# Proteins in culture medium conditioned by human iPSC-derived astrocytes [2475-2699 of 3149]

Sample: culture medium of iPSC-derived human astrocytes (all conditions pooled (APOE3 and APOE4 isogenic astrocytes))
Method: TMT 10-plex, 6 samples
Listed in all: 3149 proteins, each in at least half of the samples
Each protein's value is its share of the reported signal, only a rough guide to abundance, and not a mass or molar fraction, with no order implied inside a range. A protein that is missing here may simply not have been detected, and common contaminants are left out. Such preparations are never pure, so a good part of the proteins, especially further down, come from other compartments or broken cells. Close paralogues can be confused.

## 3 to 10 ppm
gene	protein id	protein
ABHD11	Q8NFV4	sn-1-specific diacylglycerol lipase ABHD11
ABLIM1	O14639	Actin-binding LIM protein 1
ACSS3	Q9H6R3	Acyl-CoA synthetase short-chain family member 3, mitochondrial
ADAM22	Q9P0K1	Disintegrin and metalloproteinase domain-containing protein 22
AFAP1	Q8N556	Actin filament-associated protein 1
AKAP8L	Q9ULX6	A-kinase anchor protein 8-like
ALDH4A1	P30038	Delta-1-pyrroline-5-carboxylate dehydrogenase, mitochondrial
ANKFY1	Q9P2R3	Rabankyrin-5
ANKRD36/ANKRD36C	A6QL64	Ankyrin repeat domain-containing protein 36A
ANXA7	P20073	Annexin A7
APOL2	Q9BQE5	Apolipoprotein L2
APOO	Q9BUR5	MICOS complex subunit MIC26
APPL1	Q9UKG1	DCC-interacting protein 13-alpha
ARGLU1	Q9NWB6	Arginine and glutamate-rich protein 1
ARL8B	Q9NVJ2	ADP-ribosylation factor-like protein 8B
ARSA	P15289	Arylsulfatase A
ATP6V1G1	O75348	V-type proton ATPase subunit G 1
B3GNT9	Q6UX72	UDP-GlcNAc:betaGal beta-1,3-N-acetylglucosaminyltransferase 9
BBOX1	O75936	Gamma-butyrobetaine dioxygenase
BCL10	O95999	B-cell lymphoma/leukemia 10
BID	P55957	BH3-interacting domain death agonist
BRK1	Q8WUW1	Protein BRICK1
C17orf75	Q9HAS0	Protein Njmu-R1
CA13	Q8N1Q1	Carbonic anhydrase 13
CARMIL1	Q5VZK9	F-actin-uncapping protein LRRC16A
CD74	P04233	HLA class II histocompatibility antigen gamma chain
CEMIP	Q8WUJ3	Cell migration-inducing and hyaluronan-binding protein
CEMIP2	Q9UHN6	Cell surface hyaluronidase CEMIP2
CHM	P24386	Rab proteins geranylgeranyltransferase component A 1
CHMP7	Q8WUX9	Charged multivesicular body protein 7
CILP	O75339	Cartilage intermediate layer protein 1
CLCC1	Q96S66	Chloride channel CLIC-like protein 1
CLN5	O75503	Bis(monoacylglycero)phosphate synthase CLN5
CLPB	Q9H078	Mitochondrial disaggregase
CLYBL	Q8N0X4	Citramalyl-CoA lyase, mitochondrial
CORO7/PAM16	P57737	Coronin-7
CPS1	P31327	Carbamoyl-phosphate synthase [ammonia], mitochondrial
DCXR	Q7Z4W1	L-xylulose reductase
DDX19A/DDX19B	Q9NUU7	ATP-dependent RNA helicase DDX19A
DKK1/DKK2	O94907	Dickkopf-related protein 1
DLGAP4	Q9Y2H0	Disks large-associated protein 4
DTNA	Q9Y4J8	Dystrobrevin alpha
EIF4G3	O43432	Eukaryotic translation initiation factor 4 gamma 3
ELAC2	Q9BQ52	Zinc phosphodiesterase ELAC protein 2
ELMO1	Q92556	Engulfment and cell motility protein 1
EPDR1	Q9UM22	Mammalian ependymin-related protein 1
ETHE1	O95571	Persulfide dioxygenase ETHE1, mitochondrial
EXOC4	Q96A65	Exocyst complex component 4
FADD	Q13158	FAS-associated death domain protein
FAM98B	Q52LJ0	Protein FAM98B
FHOD1	Q9Y613	FH1/FH2 domain-containing protein 1
FIBIN	Q8TAL6	Fin bud initiation factor homolog
GCA	P28676	Grancalcin
GPM6B	Q13491	Neuronal membrane glycoprotein M6-b
HNRNPH2	P55795	Heterogeneous nuclear ribonucleoprotein H2
HS1BP3	Q53T59	HCLS1-binding protein 3
HSPA14	Q0VDF9	Heat shock 70 kDa protein 14
HSPB8	Q9UJY1	Heat shock protein beta-8
IFI35	P80217	Interferon-induced 35 kDa protein
IFNAR1	P17181	Interferon alpha/beta receptor 1
IGF2BP1	Q9NZI8	Insulin-like growth factor 2 mRNA-binding protein 1
INF2	Q27J81	Inverted formin-2
ISOC2	Q96AB3	Isochorismatase domain-containing protein 2
ITGB5	P18084	Integrin beta-5
ITM2C	Q9NQX7	Integral membrane protein 2C
IVD	P26440	Isovaleryl-CoA dehydrogenase, mitochondrial
KDM1A	O60341	Lysine-specific histone demethylase 1A
KIDINS220	Q9ULH0	Kinase D-interacting substrate of 220 kDa
KLC2	Q9H0B6	Kinesin light chain 2
KRT7	P08729	Keratin, type II cytoskeletal 7
KYAT1	Q16773	Kynurenine--oxoglutarate transaminase 1
LOX	P28300	Protein-lysine 6-oxidase
LRPAP1	P30533	Alpha-2-macroglobulin receptor-associated protein
LRRN1	Q6UXK5	Leucine-rich repeat neuronal protein 1
LSM2	Q9Y333	U6 snRNA-associated Sm-like protein LSm2
LSM7	Q9UK45	U6 snRNA-associated Sm-like protein LSm7
LYPLA1	O75608	Acyl-protein thioesterase 1
MAP4K4	O95819	Mitogen-activated protein kinase kinase kinase kinase 4
MAPK8IP3	Q9UPT6	C-Jun-amino-terminal kinase-interacting protein 3
MAT2B	Q9NZL9	Methionine adenosyltransferase 2 subunit beta
MATN3	O15232	Matrilin-3
MCAT	Q8IVS2	Malonyl-CoA-acyl carrier protein transacylase, mitochondrial
MCM7	P33993	DNA replication licensing factor MCM7
MIS12	Q9H081	Protein MIS12 homolog
MSH2	P43246	DNA mismatch repair protein Msh2
MYO18A	Q92614	Unconventional myosin-XVIIIa
MYO6	Q9UM54	Unconventional myosin-VI
NAGA	P17050	Alpha-N-acetylgalactosaminidase
NDRG2	Q9UN36	Protein NDRG2
NFS1	Q9Y697	Cysteine desulfurase
NHLRC2	Q8NBF2	NHL repeat-containing protein 2
OAT	P04181	Ornithine aminotransferase, mitochondrial
OGA	O60502	Protein O-GlcNAcase
OGFOD3	Q6PK18	2-oxoglutarate and iron-dependent oxygenase domain-containing protein 3
OMA1	Q96E52	Metalloendopeptidase OMA1, mitochondrial
PARP9	Q8IXQ6	Protein mono-ADP-ribosyltransferase PARP9
PCDHGB4/PCDHGB5	Q9UN71	Protocadherin gamma-B4
PDGFRB	P09619	Platelet-derived growth factor receptor beta
PDLIM3	Q53GG5	PDZ and LIM domain protein 3
PDPR	Q8NCN5	Pyruvate dehydrogenase phosphatase regulatory subunit, mitochondrial
PDXK	O00764	Pyridoxal kinase
PMP2	P02689	Myelin P2 protein
PNN	Q9H307	Pinin
PODXL2	Q9NZ53	Podocalyxin-like protein 2
POLDIP2	Q9Y2S7	Polymerase delta-interacting protein 2
POLR2G	P62487	DNA-directed RNA polymerase II subunit RPB7
PPAT	Q06203	Amidophosphoribosyltransferase
PPDPF	Q9H3Y8	Pancreatic progenitor cell differentiation and proliferation factor
PPM1F	P49593	Protein phosphatase 1F
PRKACA	P17612	cAMP-dependent protein kinase catalytic subunit alpha
PRKDC	P78527	DNA-dependent protein kinase catalytic subunit
PRMT5	O14744	Protein arginine N-methyltransferase 5
PRRC2A	P48634	Protein PRRC2A
PSMG1	O95456	Proteasome assembly chaperone 1
PTPN14	Q15678	Tyrosine-protein phosphatase non-receptor type 14
QSOX2	Q6ZRP7	Sulfhydryl oxidase 2
RAB10	P61026	Ras-related protein Rab-10
RAB1B/RAB1C	Q9H0U4	Ras-related protein Rab-1B
RALA	P11233	Ras-related protein Ral-A
RALGAPB	Q86X10	Ral GTPase-activating protein subunit beta
RIC8A	Q9NPQ8	Chaperone Ric-8A
ROBO1	Q9Y6N7	Roundabout homolog 1
RPA3	P35244	Replication protein A 14 kDa subunit
RPL8	P62917	Large ribosomal subunit protein uL2
RPS6KA3	P51812	Ribosomal protein S6 kinase alpha-3
RSF1	Q96T23	Remodeling and spacing factor 1
SAP30BP	Q9UHR5	SAP30-binding protein
SCYL1	Q96KG9	N-terminal kinase-like protein
SCYL2	Q6P3W7	SCY1-like protein 2
SEC23IP	Q9Y6Y8	SEC23-interacting protein
SEZ6L2	Q6UXD5	Seizure 6-like protein 2
SF3B5	Q9BWJ5	Splicing factor 3B subunit 5
SLC25A18	Q9H1K4	Mitochondrial glutamate carrier 2
SLC25A5	P05141	ADP/ATP translocase 2
SLC30A1	Q9Y6M5	Proton-coupled zinc antiporter SLC30A1
SLC7A5	Q01650	Large neutral amino acids transporter small subunit 1
SMU1	Q2TAY7	WD40 repeat-containing protein SMU1
SNX18	Q96RF0	Sorting nexin-18
SON	P18583	Protein SON
STK24	Q9Y6E0	Serine/threonine-protein kinase 24
SUGCT	Q9HAC7	Succinyl-CoA:glutarate CoA-transferase
SUMF1	Q8NBK3	Formylglycine-generating enzyme
SYNE1	Q8NF91	Nesprin-1
TBC1D23	Q9NUY8	TBC1 domain family member 23
TBC1D5	Q92609	TBC1 domain family member 5
TMCO3	Q6UWJ1	Transmembrane and coiled-coil domain-containing protein 3
TNS3	Q68CZ2	Tensin-3
TUBGCP2	Q9BSJ2	Gamma-tubulin complex component 2
UBA7	P41226	Ubiquitin-like modifier-activating enzyme 7
UBE4B	O95155	Ubiquitin conjugation factor E4 B
UBLCP1	Q8WVY7	Ubiquitin-like domain-containing CTD phosphatase 1
UBQLN4	Q9NRR5	Ubiquilin-4
UBTF	P17480	Nucleolar transcription factor 1
VAMP2	P63027	Vesicle-associated membrane protein 2
VDAC2	P45880	Non-selective voltage-gated ion channel VDAC2
VPS26B	Q4G0F5	Vacuolar protein sorting-associated protein 26B
VPS36	Q86VN1	Vacuolar protein-sorting-associated protein 36
WASHC1/WASH6P/WASH3P/…	A8K0Z3	WASH complex subunit 1
WASL	O00401	Actin nucleation-promoting factor WASL
WDR77	Q9BQA1	Methylosome protein WDR77
WSCD1	Q658N2	Sialate:O-sulfotransferase 1
XYLT2	Q9H1B5	Xylosyltransferase 2
ZBTB8OS	Q8IWT0	Protein archease
ZNF326	Q5BKZ1	DBIRD complex subunit ZNF326

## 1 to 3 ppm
gene	accession	name
ACO1	P21399	Cytoplasmic aconitate hydratase
AIDA	Q96BJ3	Axin interactor, dorsalization-associated protein
ALDH3A2	P51648	Aldehyde dehydrogenase family 3 member A2
ANO6	Q4KMQ2	Anoctamin-6
ARPIN	Q7Z6K5	Arpin
ARSK	Q6UWY0	Arylsulfatase K
AS3MT	Q9HBK9	Arsenite methyltransferase
ATL3	Q6DD88	Atlastin-3
BBS7	Q8IWZ6	BBSome complex member BBS7
CDK5	Q00535	Cyclin-dependent kinase 5
COLGALT1	Q8NBJ5	Procollagen galactosyltransferase 1
CYB5R1	Q9UHQ9	NADH-cytochrome b5 reductase 1
DENND4C	Q5VZ89	DENN domain-containing protein 4C
DGLUCY	Q7Z3D6	D-glutamate cyclase, mitochondrial
DTD1	Q8TEA8	D-aminoacyl-tRNA deacylase 1
FSD1	Q9BTV5	Fibronectin type III and SPRY domain-containing protein 1
GCC2	Q8IWJ2	GRIP and coiled-coil domain-containing protein 2
GRSF1	Q12849	G-rich sequence factor 1
GSR	P00390	Glutathione reductase, mitochondrial
HSD17B4	P51659	Peroxisomal multifunctional enzyme type 2
HSPA12A	O43301	Heat shock 70 kDa protein 12A
ISCA2	Q86U28	Iron-sulfur cluster assembly 2 homolog, mitochondrial
ITGAV	P06756	Integrin alpha-V
LAMC2	Q13753	Laminin subunit gamma-2
MAP1S	Q66K74	Microtubule-associated protein 1S
MAVS	Q7Z434	Mitochondrial antiviral-signaling protein
MCC	P23508	Colorectal mutant cancer protein
ME2	P23368	NAD-dependent malic enzyme, mitochondrial
MPST	P25325	3-mercaptopyruvate sulfurtransferase
MYL6B	P14649	Myosin light chain 6B
NFYC	Q13952	Nuclear transcription factor Y subunit gamma
NISCH	Q9Y2I1	Nischarin
NLRP3	Q96P20	NACHT, LRR and PYD domains-containing protein 3
P3H3	Q8IVL6	Prolyl 3-hydroxylase 3
PAK1	Q13153	Serine/threonine-protein kinase PAK 1
PCID2	Q5JVF3	PCI domain-containing protein 2
PDE4DIP	Q5VU43	Myomegalin
PIPOX	Q9P0Z9	Peroxisomal sarcosine oxidase
PM20D2	Q8IYS1	Xaa-Arg dipeptidase
PPP3CB	P16298	Serine/threonine-protein phosphatase 2B catalytic subunit beta isoform
PPP5C	P53041	Serine/threonine-protein phosphatase 5
PROM1	O43490	Prominin-1
PRXL2B	Q8TBF2	Prostamide/prostaglandin F synthase
RAB6B	Q9NRW1	Ras-related protein Rab-6B
RABL6	Q3YEC7	Rab-like protein 6
RALB	P11234	Ras-related protein Ral-B
REEP6	Q96HR9	Receptor expression-enhancing protein 6
RELCH	Q9P260	RAB11-binding protein RELCH
RFX1	P22670	MHC class II regulatory factor RFX1
RPL22	P35268	Large ribosomal subunit protein eL22
SDC1	P18827	Syndecan-1
SIAE	Q9HAT2	Sialate O-acetylesterase
SNAPIN	O95295	SNARE-associated protein Snapin
SRA1	Q9HD15	Steroid receptor RNA activator 1
SS18	Q15532	Protein SSXT
SUCLG2	Q96I99	Succinate--CoA ligase [GDP-forming] subunit beta, mitochondrial
TACC1	O75410	Transforming acidic coiled-coil-containing protein 1
UBA6	A0AVT1	Ubiquitin-like modifier-activating enzyme 6
UBE2D3/UBE2D2	P61077	Ubiquitin-conjugating enzyme E2 D3
USP28	Q96RU2	Ubiquitin carboxyl-terminal hydrolase 28
VPS45	Q9NRW7	Vacuolar protein sorting-associated protein 45